Title: Mus musculus Atp6ap1 (V-type proton ATPase subunit S1) (entries 1 to 156 of 313)

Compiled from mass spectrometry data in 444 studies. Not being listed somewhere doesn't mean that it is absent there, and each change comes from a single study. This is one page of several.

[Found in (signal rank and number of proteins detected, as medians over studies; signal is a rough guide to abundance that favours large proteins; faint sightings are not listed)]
* cerebrospinal fluid: rank 84 of 900 (8 studies, middle half 48 to 190)
* amniotic fluid: rank 130 of 530 (1 study)
* tear fluid: rank 240 of 1300 (2 studies, 160 to 320)
* liver-recruited macrophages: rank 480 of 4600 (1 study)
* GT1-7 cells: rank 480 of 3700 (1 study)
* primary neurons: rank 880 of 9200 (1 study)
* blood plasma: rank 460 of 2400 (1 study)
* urine: rank 250 of 610 (3 studies, 200 to 670)
* brainstem: rank 750 of 5000 (2 studies, 440 to 1000)
* midbrain: rank 760 of 5100 (1 study)
* MIN6 cells: rank 910 of 5600 (2 studies, 620 to 1200)
* hippocampal neurons: rank 1100 of 7300 (2 studies, 960 to 1200)
* corpus callosum: rank 920 of 5100 (2 studies, 780 to 1100)
* cultured microglia: rank 1200 of 7000 (1 study)
* blood myeloid cells: rank 1100 of 6000 (1 study)
* IMG microglial cells: rank 1300 of 7700 (2 studies, 880 to 1800)
* podocytes: rank 1300 of 7400 (1 study)
* osteoclasts: rank 890 of 3400 (1 study)
* nucleus pulposus: rank 1000 of 4300 (1 study)
* forebrain excitatory neurons: rank 1100 of 4700 (1 study)
* spinal cord: rank 1200 of 5300 (2 studies)
* spinal cord macrophages: rank 1600 of 8400 (1 study)
* hepatoma cells: rank 1600 of 8600 (1 study)
* Hoxb8-derived macrophages: rank 1300 of 5100 (2 studies, 880 to 1600)
* bone marrow-derived macrophages: rank 1300 of 5600 (10 studies, middle half 1100 to 2000)
* oocytes and preimplantation embryos: rank 900 of 2600 (1 study)
* intestine: rank 1600 of 7800 (2 studies, 1100 to 2000)
* macrophages: rank 1400 of 5500 (2 studies, 890 to 1800)
* dentate gyrus granule cell layer: rank 1100 of 3700 (1 study)
* retina: rank 1300 of 4500 (11 studies, middle half 1000 to 1500)
* oocytes: rank 1000 of 2800 (6 studies, 800 to 2000)
* cone photoreceptors: rank 670 of 1100 (1 study)
* 4-cell embryo: rank 1200 of 3600 (2 studies, 910 to 1500)
* striatum: rank 1500 of 5700 (7 studies, 720 to 3700)
* 2-cell embryo: rank 970 of 2200 (1 study)
* hippocampus: rank 1400 of 4500 (35 studies, middle half 1000 to 2200)
* lymph node fibroblastic reticular cells: rank 1100 of 2800 (1 study)
* BV-2 cells: rank 1600 of 6100 (4 studies, 1300 to 2400)
* 1-cell embryo: rank 1000 of 2500 (1 study)
* brain: rank 1600 of 5600 (37 studies, middle half 1100 to 2200)
* full-grown oocytes: rank 1200 of 3200 (2 studies, 1000 to 1400)
* nucleus accumbens: rank 1300 of 3400 (2 studies, 880 to 1700)
* MII oocytes: rank 1600 of 5200 (3 studies, 800 to 2200)
* mixed forebrain culture: rank 1300 of 3300 (1 study)
* medial prefrontal cortex: rank 1100 of 2400 (1 study)
* paw skin: rank 1900 of 6900 (2 studies, 1700 to 2000)
* femur: rank 1800 of 6200 (1 study)
* stomach: rank 2000 of 7700 (3 studies, 1800 to 3600)
* pancreatic islets: rank 1700 of 5900 (5 studies, 690 to 2000)
* kidney: rank 1700 of 5900 (15 studies, middle half 1500 to 2400)
* hypothalamus: rank 1800 of 6200 (6 studies, 1000 to 3400)
* preosteoclasts: rank 1700 of 5600 (1 study)
* bone marrow: rank 1800 of 6200 (3 studies, 1600 to 3300)
* prefrontal cortex: rank 1700 of 5600 (4 studies, 760 to 2400)
* late 2-cell embryo: rank 1700 of 5200 (2 studies, 1600 to 1800)
* pelvis: rank 1800 of 6100 (1 study)
* forebrain: rank 2100 of 7600 (1 study)
* cerebral cortex: rank 1600 of 4800 (14 studies, middle half 920 to 2300)
* reticulocytes: rank 1000 of 1900 (1 study)
* Hoxb8-derived neutrophils: rank 1500 of 3900 (1 study)
* forearm bone: rank 1900 of 6400 (1 study)
* hippocampal CA pyramidal cell layer: rank 1500 of 3800 (1 study)
* caudate putamen: rank 930 of 1500 (1 study)
* gonadal white adipocytes: rank 2100 of 7600 (1 study)
* splenic red pulp macrophages: rank 2000 of 6400 (1 study)
* hematopoietic progenitor cells: rank 2000 of 6600 (1 study)
* peritoneal macrophages: rank 2100 of 6800 (1 study)
* saliva: rank 1300 of 2700 (1 study)
* Pfa1 cells: rank 1600 of 4100 (1 study)
* calvaria: rank 1700 of 4600 (1 study)
* cortex: rank 1900 of 5400 (2 studies, 1800 to 2000)
* spermatocytes: rank 2100 of 7000 (1 study)
* bone marrow neutrophils: rank 1600 of 4100 (2 studies, 1000 to 2300)
* hippocampal graft (Homo sapiens with Mus musculus): rank 2200 of 7600 (1 study)
* C2C12 myotubes: rank 1900 of 5300 (2 studies, 1600 to 2200)
* cortical neurons: rank 2000 of 5800 (6 studies, 1400 to 3200)
* embryonic fibroblasts: rank 2100 of 6400 (20 studies, middle half 1700 to 2300)
* microglia: rank 2000 of 6000 (9 studies, middle half 1900 to 2400)
* J774A.1 cells: rank 2000 of 5900 (1 study)
* medial forebrain bundle: rank 1000 of 1500 (1 study)
* spleen: rank 2400 of 8100 (7 studies, 1400 to 5000)
* pancreatic cancer cells: rank 2300 of 7100 (1 study)
* cultured hippocampal neurons: rank 1800 of 4400 (1 study)
* 8-cell embryo: rank 1700 of 3900 (2 studies, 1300 to 2000)
* late 1-cell embryo: rank 2000 of 5200 (2 studies, 1800 to 2100)
* dorsal root ganglion: rank 2600 of 8800 (2 studies, 2000 to 3100)
* neural retina: rank 2200 of 6200 (2 studies, 1500 to 3000)
* Hoxb8 progenitor cells: rank 2000 of 4800 (1 study)
* thalamus: rank 2100 of 5200 (2 studies, 1000 to 3100)
* brain endothelial cells: rank 2200 of 5500 (3 studies, 2000 to 2400)
* visceral adipose tissue: rank 2700 of 8700 (1 study)
* cecal submucosal edema: rank 1300 of 2100 (1 study)
* immortalized bone marrow-derived macrophages: rank 2300 of 5700 (2 studies, 1300 to 3200)
* RAW264.7 cells: rank 2100 of 4900 (5 studies, 1100 to 2800)
* N9 microglia: rank 2400 of 6300 (1 study)
* cerebellum: rank 2400 of 6300 (6 studies, 960 to 3600)
* brown adipose tissue: rank 2700 of 7900 (1 study)
* immortalized macrophages: rank 2200 of 4900 (1 study)
* mast cells: rank 2500 of 6600 (1 study)
* subcutaneous adipose tissue: rank 3000 of 8700 (1 study)
* CLU177 cells: rank 2000 of 4100 (1 study)
* cortico-hippocampal neurons: rank 2000 of 3800 (1 study)
* olfactory bulb: rank 2200 of 4800 (2 studies, 970 to 3500)
* 3T3-L1 adipocytes: rank 1800 of 3000 (1 study)
* reprogrammed hepatocytes: rank 2000 of 3800 (1 study)
* subcutaneous white adipose tissue: rank 2500 of 6100 (3 studies, 2400 to 4200)
* gonadal adipose tissue: rank 2600 of 6400 (1 study)
* intestinal organoids: rank 2400 of 5300 (2 studies, 2000 to 2700)
* hepatocytes: rank 2700 of 6600 (3 studies, 2100 to 5000)
* thoracic aorta: rank 3000 of 7900 (1 study)
* MEF cells: rank 2400 of 5100 (1 study)
* pancreas: rank 2900 of 7400 (2 studies, 2600 to 3200)
* small cell lung cancer cells: rank 2600 of 5700 (1 study)
* inhibitory forebrain neurons: rank 2100 of 3800 (1 study)
* jejunum: rank 3000 of 7600 (2 studies, 1000 to 5000)
* morula: rank 2200 of 4300 (2 studies, 2100 to 2400)
* BMA3.1A7 cells: rank 2600 of 5500 (1 study)
* Pfa1 embryonic fibroblasts: rank 1800 of 2800 (1 study)
* frontal cortex: rank 2600 of 5400 (2 studies, 1800 to 3300)
* LM3 cells: rank 2700 of 5800 (1 study)
* skeletal muscle: rank 2800 of 6500 (3 studies, 1600 to 5200)
* lung: rank 3200 of 7900 (7 studies, 2300 to 4800)
* cancer-associated fibroblasts: rank 2600 of 5500 (1 study)
* lung tumor: rank 2600 of 5500 (1 study)
* lineage-negative bone marrow cells: rank 2300 of 4000 (1 study)
* Hepa 1-6 cells: rank 2800 of 6100 (2 studies, 2500 to 3000)
* large intestine: rank 3100 of 7300 (1 study)
* lung fibroblasts: rank 3000 of 7100 (1 study)
* primary hepatocytes: rank 2600 of 4900 (2 studies, 2400 to 2700)
* Neuro-2a cells: rank 3100 of 7200 (2 studies, 2500 to 3700)
* NSC-34 cells: rank 2900 of 6300 (1 study)
* synovial fluid cells: rank 2100 of 3100 (1 study)
* muscle stem cells: rank 3100 of 6900 (1 study)
* alveolar macrophages: rank 2400 of 4000 (1 study)
* mini-oocytes: rank 2900 of 6000 (1 study)
* blastocyst: rank 2700 of 5100 (2 studies, 1900 to 3400)
* activated B cells: rank 3300 of 7800 (2 studies, 3000 to 3700)
* embryo: rank 2800 of 5400 (2 studies, 2200 to 3400)
* colon epithelial cells: rank 2900 of 5800 (2 studies, 1600 to 4300)
* cardiac outflow tract: rank 3000 of 6200 (1 study)
* CGR8 cells: rank 3000 of 6000 (1 study)
* B cells: rank 2700 of 4700 (2 studies, 2200 to 3200)
* ovary: rank 3500 of 7900 (1 study)
* γδT17 cells: rank 3100 of 6100 (1 study)
* NIH-3T3 cells: rank 2900 of 5300 (6 studies, 2200 to 4200)
* liver: rank 3300 of 6700 (18 studies, middle half 2800 to 4000)
* adipose tissue: rank 3300 of 6500 (1 study)
* B16 cells: rank 3000 of 5600 (1 study)
* liver sinusoidal endothelial cells: rank 3300 of 6500 (1 study)
* round spermatids: rank 3400 of 7000 (1 study)
* primary myoblasts: rank 2600 of 4100 (1 study)
* lung neutrophils: rank 2700 of 4200 (1 study)
* AML cells: rank 3100 of 5600 (1 study)
* CD8+ T cells: rank 3400 of 6700 (9 studies, middle half 3300 to 4500)
* intestinal epithelial cells: rank 3500 of 7300 (1 study)
* embryonic stem cells: rank 3000 of 5300 (12 studies, middle half 2100 to 3300)